## NP_001182263.1 (ELAV-like protein 1), Sus scrofa

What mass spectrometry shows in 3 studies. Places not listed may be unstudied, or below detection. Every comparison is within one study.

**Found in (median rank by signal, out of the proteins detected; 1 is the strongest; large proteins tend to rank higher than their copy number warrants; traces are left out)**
muscle satellite cells; rank 510 of 2700 (1 study)
skeletal muscle (upper arm); rank 770 of 1600 (1 study)
skeletal muscle (thigh); rank 840 of 1700 (1 study)
heart; rank 840 of 1700 (1 study)
skeletal muscle; rank 870 of 1800 (2 studies, 780 to 960)